EIF3J – Eukaryotic translation initiation factor 3 subunit J in Macaca fascicularis

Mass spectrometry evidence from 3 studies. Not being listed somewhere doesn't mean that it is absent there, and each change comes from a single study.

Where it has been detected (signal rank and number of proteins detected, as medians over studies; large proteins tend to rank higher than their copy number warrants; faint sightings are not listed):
- spinal cord  rank 1400 of 5200 (1 study)
- cerebral cortex  rank 2000 of 5300 (1 study)
- liver  rank 2900 of 4300 (1 study)

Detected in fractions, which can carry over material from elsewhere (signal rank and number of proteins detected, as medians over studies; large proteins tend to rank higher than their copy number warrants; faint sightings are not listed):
- cerebral cortex, synaptosomes  rank 1800 of 7900 (1 study)